# Misshapen-like kinase 1 (Mink1) in Mus musculus

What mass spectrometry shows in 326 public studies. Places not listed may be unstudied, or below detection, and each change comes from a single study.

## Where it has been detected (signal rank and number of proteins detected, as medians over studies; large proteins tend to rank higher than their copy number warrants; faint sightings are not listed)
- primary neurons	rank 740 of 9200 (1 study)
- olfactory bulb	rank 710 of 5200 (2 studies, 380 to 1000)
- Hepa 1-6 cells	rank 960 of 7800 (1 study)
- thalamus	rank 1100 of 8800 (1 study)
- cultured hippocampal neurons	rank 820 of 4400 (1 study)
- striatum	rank 880 of 4900 (10 studies, middle half 680 to 1100)
- prefrontal cortex	rank 950 of 5600 (4 studies, 410 to 1700)
- hippocampal graft (Homo sapiens with Mus musculus)	rank 1100 of 7600 (1 study)
- fetal liver HSPCs	rank 770 of 3300 (1 study)
- frontal cortex	rank 1000 of 5400 (2 studies, 950 to 1100)
- hippocampus	rank 940 of 4200 (42 studies, middle half 730 to 1200)
- hippocampal CA pyramidal cell layer	rank 980 of 3800 (1 study)
- medial prefrontal cortex	rank 800 of 2400 (1 study)
- forebrain	rank 1200 of 4700 (2 studies, 710 to 1700)
- cerebral cortex	rank 1300 of 5000 (13 studies, middle half 940 to 1500)
- brain	rank 1200 of 4300 (43 studies, middle half 760 to 1600)
- hepatoma cells	rank 1700 of 8600 (1 study)
- corpus callosum	rank 1400 of 5100 (2 studies, 820 to 1900)
- cortex	rank 980 of 2500 (5 studies, 410 to 3700)
- cerebellum	rank 1500 of 5500 (7 studies, 490 to 3000)
- kidney glomerulus	rank 1900 of 8800 (1 study)
- retina	rank 1600 of 5900 (4 studies, 1000 to 3000)
- full-grown oocytes	rank 1400 of 4200 (1 study)
- cerebral microvessels	rank 1100 of 2300 (1 study)
- mini-oocytes	rank 1700 of 6000 (1 study)
- dentate gyrus granule cell layer	rank 1400 of 3700 (1 study)
- thoracic aorta	rank 2000 of 7900 (1 study)
- motor cortex	rank 1100 of 2100 (1 study)
- MII oocytes	rank 1700 of 5200 (2 studies, 960 to 2500)
- astrocytes	rank 1900 of 6200 (1 study)
- oocytes	rank 1400 of 3700 (3 studies, 330 to 3600)
- activated CD4+ T cells	rank 1700 of 4800 (1 study)
- dentate gyrus	rank 1500 of 3800 (2 studies, 1300 to 1800)
- liver sinusoidal endothelial cells	rank 2000 of 6500 (1 study)
- late 1-cell embryo	rank 1800 of 5200 (2 studies, 1100 to 2600)
- nucleus pulposus	rank 1700 of 4300 (1 study)
- osteoclasts	rank 1500 of 3400 (1 study)
- nucleus accumbens	rank 1600 of 3600 (2 studies, 940 to 2300)
- subcutaneous white adipose tissue	rank 2100 of 5900 (2 studies, 840 to 3300)
- hypothalamus	rank 2100 of 6000 (7 studies, 1600 to 3400)
- late 2-cell embryo	rank 2000 of 5200 (2 studies, 1200 to 2800)
- midbrain	rank 2000 of 5100 (1 study)
- hippocampal neurons	rank 2400 of 7300 (2 studies, 1600 to 3200)
- heart	rank 2200 of 5900 (5 studies, 1500 to 3900)
- spleen	rank 2500 of 7500 (9 studies, middle half 2100 to 3600)
- MH22a cells	rank 2300 of 6300 (1 study)
- neural retina	rank 2300 of 6200 (2 studies, 1800 to 2800)
- mixed forebrain culture	rank 1700 of 3300 (1 study)
- IMG microglial cells	rank 2700 of 7700 (2 studies, 1700 to 3600)
- forebrain excitatory neurons	rank 2100 of 4700 (1 study)
- glomeruli	rank 3100 of 9700 (1 study)
- lung	rank 2600 of 6300 (13 studies, middle half 2100 to 3200)
- reprogrammed hepatocytes	rank 2000 of 3800 (1 study)
- muscle	rank 1900 of 3500 (1 study)
- glomerulus	rank 2700 of 6300 (3 studies, 1800 to 2700)
- thymus	rank 3000 of 7900 (2 studies, 2800 to 3200)
- visceral adipose tissue	rank 3200 of 8700 (1 study)
- microglia	rank 2600 of 6000 (5 studies, 1600 to 5200)
- circle of Willis	rank 2200 of 4000 (1 study)
- spinal cord	rank 2000 of 3400 (4 studies, 790 to 2400)
- muscle stem cells	rank 2700 of 5900 (2 studies, 1800 to 3600)
- liver endothelial cells	rank 2300 of 4100 (1 study)
- subcutaneous adipose tissue	rank 3300 of 8700 (1 study)
- induced regulatory T cells	rank 2200 of 3800 (1 study)
- embryonic stem cells	rank 2700 of 5700 (5 studies, 2700 to 5300)
- cortical neurons	rank 2900 of 6200 (4 studies, 2000 to 3700)
- spinal cord macrophages	rank 3400 of 8400 (1 study)
- bone marrow-derived macrophages	rank 2600 of 4900 (6 studies, 1700 to 5400)
- immortalized bone marrow-derived macrophages	rank 2500 of 4400 (1 study)
- gonadal adipose tissue	rank 3100 of 6400 (1 study)
- liver	rank 3100 of 6200 (27 studies, middle half 2500 to 3700)
- C2C12 cells	rank 3400 of 7200 (1 study)
- lymph node T cells	rank 3400 of 7000 (1 study)
- Th2 cells	rank 3400 of 7100 (1 study)
- intestinal crypts	rank 2600 of 4100 (1 study)
- brain endothelial cells	rank 3500 of 7200 (1 study)
- cortico-hippocampal neurons	rank 2500 of 3800 (1 study)
- skeletal muscle	rank 3600 of 7500 (2 studies)
- stomach	rank 3600 of 7700 (3 studies, 2900 to 3900)
- kidney	rank 3200 of 5900 (12 studies, middle half 2300 to 4000)
- colon epithelial cells	rank 3600 of 7300 (2 studies, 3400 to 3900)
- pluripotent stem cells	rank 3600 of 7000 (1 study)
- large intestine	rank 3600 of 7300 (1 study)
- dorsal root ganglion	rank 4000 of 8800 (2 studies, 3600 to 4400)
- small intestine	rank 3100 of 5200 (1 study)
- distal colon	rank 3400 of 6000 (1 study)
- ileum	rank 3500 of 6100 (1 study)
- proximal colon	rank 3400 of 5900 (1 study)
- testis	rank 4300 of 8900 (2 studies, 2600 to 5900)
- brown adipose tissue	rank 3600 of 6100 (3 studies, 1900 to 4100)
- hepatocytes	rank 3900 of 7100 (2 studies, 3300 to 4500)
- RAW264.7 cells	rank 3500 of 5300 (3 studies, 1800 to 4100)
- bone marrow	rank 4200 of 7600 (2 studies, 2800 to 5600)
- cytotoxic T cells	rank 3800 of 6000 (1 study)
- colon	rank 4600 of 8800 (3 studies, 3600 to 5500)
- embryonic fibroblasts	rank 4100 of 6800 (5 studies, 3500 to 5600)
- tenocytes	rank 3900 of 6200 (1 study)
- podocytes	rank 4300 of 7400 (1 study)
- adipose tissue	rank 4100 of 6500 (1 study)
- CD8+ T cells	rank 4400 of 7700 (3 studies, 1600 to 4900)
- kidney tubules	rank 4100 of 6600 (1 study)
- Neuro-2a cells	rank 4400 of 7200 (2 studies, 4300 to 4500)
- cortical astrocytes	rank 4100 of 6500 (1 study)
- pancreatic islets	rank 3800 of 5500 (1 study)
- B cells	rank 4400 of 7100 (2 studies, 4000 to 4800)
- spermatogonia	rank 4500 of 7300 (1 study)
- N9 microglia	rank 4300 of 6300 (1 study)
- peritoneal macrophages	rank 4500 of 6800 (1 study)
- NIH-3T3 cells	rank 4500 of 6800 (1 study)
- NSC-34 cells	rank 4300 of 6300 (1 study)
- sciatic nerve	rank 4700 of 7100 (2 studies, 4600 to 4700)
- CD4+ T cells	rank 4700 of 7100 (3 studies, 2200 to 5000)
- ML-1 cells	rank 4700 of 7100 (1 study)
- cultured microglia	rank 4700 of 7000 (1 study)
- B16-F10 cells	rank 4900 of 7400 (1 study)
- pancreas	rank 5400 of 7900 (1 study)
- ovary	rank 5500 of 7900 (1 study)

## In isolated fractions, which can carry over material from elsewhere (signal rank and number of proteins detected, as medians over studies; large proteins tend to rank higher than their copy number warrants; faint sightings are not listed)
- brain, membranes	rank 340 of 3900 (3 studies, 340 to 930)
- cerebral cortex, synaptoneurosomes	rank 520 of 8600 (1 study)
- cytotoxic T cells, extracellular vesicles	rank 250 of 1500 (1 study)
- brain, synaptic vesicles	rank 450 of 3100 (1 study)
- hippocampus, FACS-sorted mossy fiber synaptosomes	rank 410 of 2400 (1 study)
- hippocampus, synaptosomes	rank 650 of 5000 (3 studies, 580 to 800)
- hippocampus, cytosol	rank 860 of 7800 (1 study)
- cerebral cortex, synaptosomes	rank 880 of 6400 (2 studies, 740 to 1000)
- brain, synaptoneurosomes	rank 720 of 4300 (1 study)
- cerebral cortex, cytosol	rank 1000 of 8200 (1 study)
- striatum synaptosomes, synaptosomes	rank 580 of 2500 (1 study)
- cerebral cortex, synaptic fraction	rank 480 of 1700 (1 study)
- brain, extracellular vesicles	rank 780 of 3700 (1 study)
- striatum, synaptosomes	rank 1400 of 7800 (1 study)
- T-cell blasts, exosomes	rank 960 of 3500 (1 study)

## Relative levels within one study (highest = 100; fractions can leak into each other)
- brain 100, kidney 45, liver 33
- MII oocytes 100, late 1-cell embryo 94, late 2-cell embryo 86, 4-cell embryo 79, down to blastocyst 29
- hippocampus 100, cerebral cortex 82, cerebellum 44
- brain 100, liver 28, kidney 28
- brain 100, lung 37, spleen 29, stomach 25, down to heart 14
- hippocampus 100, septum 84, frontal cortex 81, olfactory bulb 72, down to tectum 36
- fractions of 4T1 cells: small extracellular vesicles 100, motile vesicles 20, blebbisomes 18, large extracellular vesicles 15, down to 2800 g pellet 9

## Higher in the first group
- CD19+ B cells sorted from lymph nodes of adult C57BL/6 mice; LPS and IL-4 (24 h) vs naive: 2x (n=3)
- myelin purified from brains of mice; Fa2h knockout vs wild type, at 13 months of age: 1.6x (n=3)
- brain of C57BL/6J mice; 4 weeks vs 1 week of age: 2.2x (n=9)
- CD8+ T cells from wild-type mice; CD3/CD28 stimulation for 48 h vs not stimulated, Foxk1 knockout: 1.6x (n=4)
- inguinal white adipose tissue of adult male C57BL/6J mice; high-fat diet-induced obesity vs chow-fed control: 1.8x (n=5)
- macrophages differentiated in culture from mouse Hoxb8 progenitors with M-CSF; poly(I:C) (10 µg/ml, 24 h) vs untrained: 1.6x (n=4)
- cultured primary mouse mast cells; IgE and IL-4 vs untreated: 1.6x (n=4)
- mouse embryonic fibroblast (MEF) cells; osmotic stress (sucrose 450 mosm/L, 24 h) vs control medium, both mock transfected: 2.2x (n=5)
- MutuDC dendritic cell line from mouse; CpG vs mock: 2.3x (n=3)
- MutuDC dendritic cell line from mouse; bafilomycin A1 vs mock: 2.5x (n=3)
- oocytes isolated from mouse ovaries; postnatal day 5 vs day 2: 2.7x (n=6)
- right ventricle of male C57BL/6J mice; old (20 months) vs young (3 months): 1.7x (n=5)
- sorted male germ cells from mouse testis; early diplotene vs late pachytene spermatocytes: 2x (n=3)

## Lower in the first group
- membrane fraction of bone marrow cells from INR leukemic mice cultured ex vivo; methyl beta-cyclodextrin (24 h) vs vehicle: 1.6x (n=3)
- EpCAM+ colonic epithelial cells sorted from distal colon of C57BL/6 mice; wild-type C. rodentium-attached cells (6 dpi) vs uninfected: 1.8x (n=3)
- EpCAM+ colonic epithelial cells sorted from distal colon of C57BL/6 mice; CRM12 C. rodentium-attached cells (6 dpi) vs uninfected: 1.7x (n=3)
- mouse embryonic fibroblasts and early iPSC colonies during reprogramming with Yamanaka factors; CYLD-deficient vs wild-type, day 3 of reprogramming: 1.6x (n=3)
- mouse embryonic fibroblasts and early iPSC colonies during reprogramming with Yamanaka factors; CYLD-deficient vs wild-type, day 4 of reprogramming: 1.6x (n=3)
- CD11b-positive microglia isolated from cerebrum of mice; APP NL-G-F knock-in vs wild type, 6 months old: 1.8x (n=3)
- phagosomes isolated from RAW264.7 mouse macrophages; IFN-γ activation vs resting: 2.1x (n=3)

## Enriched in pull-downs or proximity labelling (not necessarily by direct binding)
- streptavidin pull-downs of biotinylated proteins from isolated cortical blood vessels of adult mice with astrocyte-specific AAV expression; astrocyte TurboID endfoot pull-down vs tdTomato control pull-down, both LPS-injected: 2.9x (n=3)
- immunoprecipitates from brain hemispheres of newborn (P0) mice; anti-MYT1L pull-down vs IgG control, in homozygous Myt1l mutant mice: 48x (n=3)
- streptavidin pull-downs of biotinylated proteins from brain of adult mice; Nex-TurboID vs wild type without TurboID: 2.1x (n=3)
- streptavidin pull-downs of biotinylated proteins from mouse cortical neurons; PSD95 turboID vs cytosolic turboID: 2.2x (n=2)
- streptavidin pull-downs of biotinylated proteins from mouse cortical neurons; PSD95 turboID vs no turboID: 3.5x (n=2)
- streptavidin pull-downs of biotinylated proteins from cultured mouse embryonic cortical neurons; Myc-BirA*-TRIM67 deltaRING pull-down vs Myc-BirA* alone: 3.2x (n=2)
- biotinylated proteins captured from hippocampal CA1 pyramidal neurons of mice; PSD95 intrabody-TurboID vs control TurboID, wild-type mice, 1 month: 3.3x (n=4)
- biotinylated proteins captured from hippocampal CA1 pyramidal neurons of mice; PSD95 intrabody-TurboID vs control TurboID, AppNL-G-F mice, 1 month: 2.6x (n=4)
- biotinylated proteins captured from hippocampal CA1 pyramidal neurons of mice; PSD95 intrabody-TurboID vs control TurboID, wild-type mice, 6 months: 3x (n=4)
- biotinylated proteins captured from hippocampal CA1 pyramidal neurons of mice; PSD95 intrabody-TurboID vs control TurboID, AppNL-G-F mice, 6 months: 3.1x (n=4); this study has 2 more such comparisons
- streptavidin pull-downs from somatosensory cortex of Tlx3-Cre mice (layer 5 IT neurons); PSD-targeted TurboID vs no TurboID: 8.4x (n=2)
- streptavidin pull-downs from somatosensory cortex of Tlx3-Cre mice (layer 5 IT neurons); PSD-targeted TurboID vs cytoplasmic TurboID: 2.8x (n=3)
- streptavidin pull-downs from somatosensory cortex of Sim1-Cre mice (layer 5 PT neurons); PSD-targeted TurboID vs no TurboID: 4.8x (n=2)
- streptavidin pull-downs from somatosensory cortex of Sim1-Cre mice (layer 5 PT neurons); PSD-targeted TurboID vs cytoplasmic TurboID: 2.2x (n=3)

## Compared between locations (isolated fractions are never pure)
- extracellular vesicles from mouse 4T1 breast cancer cells; MoVes vs small EVs: 4.1x lower (n=3)
- Mus musculus; isolated brain endothelial cells vs full brain tissue: 2.8x lower (n=4)
- Mus musculus; cerebellum vs frontal cortex: 1.8x lower (n=8)
- Mus musculus; kidney vs brain: 2.2x lower (n=2)
- Mus musculus; kidney vs brain: 3.7x lower (n=2)
- Mus musculus; liver vs brain: 3x lower (n=2)
- Mus musculus; liver vs brain: 3.6x lower (n=2)
- Mus musculus nuclear extract; lung vs liver, ZT7: 2.2x higher (n=3)
- Mus musculus nuclear extract; lung vs liver, ZT10: 3.2x higher (n=3)
- Mus musculus T-cell blasts; TIS vs parental cell lysate: 26x higher (n=3)
- Mus musculus T-cell blasts; exosomes vs parental cell lysate: 41x higher (n=3)
- Mus musculus T-cell blasts; TIS vs parental cell lysate: 9x higher (n=3)
- Mus musculus T-cell blasts; exosomes vs parental cell lysate: 43x higher (n=3)

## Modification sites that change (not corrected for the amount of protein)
- S537 phosphorylation (Q9JM52): cultured hippocampal neurons from mouse embryos (DIV21); high KCl (56 mM, 5 min) vs low KCl (5.6 mM, 5 min): 2x lower (n=4)
- S537 phosphorylation (Q9JM52): hippocampus of adult male C57BL/6N mice; pilocarpine-induced status epilepticus vs mock treatment, both 4 h after, diazepam given to both: 1.3x lower (n=4)
- S603 phosphorylation (Q9JM52): mouse Ba/F3 pro-B cells expressing JAK2; JAK2 V617F vs wild-type JAK2, both untreated: 1.7x lower (n=4)
- S603 phosphorylation (Q9JM52): mouse Ba/F3 pro-B cells expressing JAK2; EPO vs untreated, wild-type JAK2: 2.4x lower (n=4)
- S720 phosphorylation (Q9JM52): mouse Ba/F3 pro-B cells expressing JAK2; EPO vs untreated, wild-type JAK2: 3.4x lower (n=4)
- S720 phosphorylation (Q9JM52): mouse Ba/F3 pro-B cells expressing JAK2; ruxolitinib and EPO vs EPO alone, wild-type JAK2: 3.2x higher (n=4)
- S720 phosphorylation (Q9JM52): mouse Ba/F3 cells expressing FLT3-ITD with the insertion in the juxtamembrane domain; quizartinib (24 h) vs untreated: 1.6x higher (n=4)
- S729 phosphorylation (Q9JM52): mouse 3T3-L1 adipocytes differentiated in culture; dexamethasone vs untreated, both unstimulated: 1.7x lower (n=4)
- S729 phosphorylation (Q9JM52): mouse Ba/F3 pro-B cells expressing JAK2; EPO vs untreated, wild-type JAK2: 1.7x lower (n=4)
- S729 phosphorylation (Q9JM52): mouse Ba/F3 pro-B cells expressing JAK2; ruxolitinib and EPO vs EPO alone, wild-type JAK2: 1.7x higher (n=4)
- S729 phosphorylation (Q9JM52): brain (anterior left hemisphere) of mice; P301S (PS19) tauopathy model vs wild type: 1.5x higher (n=4)
- S729 phosphorylation (Q9JM52): mouse NIH3T3 cell clones stably expressing human Erk1; day 3 vs day 1 after plating, Erk1 R84H: 2.8x lower (n=3)
- S729 phosphorylation (Q9JM52): mouse NIH3T3 cell clones stably expressing human Erk1; BVD-523 vs no inhibitor, Erk1 R84S, day 3: 2.4x lower (n=3)
- S746 phosphorylation (Q9JM52): 3T3-L1 adipocytes differentiated in culture from fibroblasts; BCNU and auranofin (2 h) vs untreated, both without insulin: 2.2x lower (n=4)
- S746 phosphorylation (Q9JM52): 3T3-L1 adipocytes differentiated in culture from fibroblasts; BCNU and auranofin (2 h) vs untreated, both stimulated with insulin: 2.3x lower (n=4)
- S746 phosphorylation (Q9JM52): mouse 3T3-L1 adipocytes differentiated in culture; dexamethasone vs untreated, both insulin-stimulated: 1.5x lower (n=4)
- S746 phosphorylation (Q9JM52): mouse 3T3-L1 adipocytes differentiated in culture; TNF vs untreated, both insulin-stimulated: 1.8x higher (n=4)
- S746 phosphorylation (Q9JM52): mouse 3T3-L1 adipocytes differentiated in culture; dexamethasone vs untreated, both unstimulated: 2.1x lower (n=4)
- S746 phosphorylation (Q9JM52): mouse Ba/F3 pro-B cells expressing JAK2; ruxolitinib and EPO vs EPO alone, wild-type JAK2: 3.5x higher (n=4)
- S746 phosphorylation (Q9JM52): mouse embryonic stem cells grown in SILAC medium; etoposide (0.5 µM, 4 h) vs untreated: 1.6x higher (n=2)
- S746 phosphorylation (Q9JM52): Erk1-knockout, Erk2-null mouse embryonic stem cells expressing analogue-sensitive Erk2 Q103A and inducible cRAF-ErT2; 4OHT induction of cRAF-ErT2 (2 h) vs non-induced, both with DMSO: 1.6x lower (n=3)
- S746 phosphorylation (Q9JM52): Erk1-knockout, Erk2-null mouse embryonic stem cells expressing analogue-sensitive Erk2 Q103A and inducible cRAF-ErT2; 1-NM-PP1 vs DMSO pretreatment, both with 4OHT induction: 1.5x higher (n=3)
- S746 phosphorylation (Q9JM52): muscle bundles of mice; compound 258 (30 min) vs vehicle (30 min): 2x lower (n=5)
- S750 phosphorylation (Q9JM52): mouse Ba/F3 pro-B cells expressing JAK2; JAK2 V617F vs wild-type JAK2, both untreated: 1.8x higher (n=4)
- S750 phosphorylation (Q9JM52): quiescent primary lung fibroblasts from mice, grown to confluence in culture; 32 °C vs 37 °C, both in 350 mOsm/l medium: 1.4x lower (n=2)
- S911 phosphorylation (Q9JM52): hippocampus of adult male C57BL/6N mice; pilocarpine-induced status epilepticus vs mock treatment, both 24 h after, diazepam given to both: 3.6x higher (n=4)
- S969 phosphorylation (Q9JM52): isolated pancreatic islets of mice; norepinephrine (30 min) vs untreated: 1.3x lower (n=3)
- T1299 phosphorylation (Q9JM52): hippocampus of adult male C57BL/6N mice; pilocarpine-induced status epilepticus vs mock treatment, both 4 h after, diazepam given to both: 1.4x higher (n=4)
- Y882 phosphotyrosine (Q9JM52): mouse NMuMG mammary epithelial cells stably expressing the indicated construct; Fgfr2 lacking exon 18 vs full-length Fgfr2: 2x higher (n=3)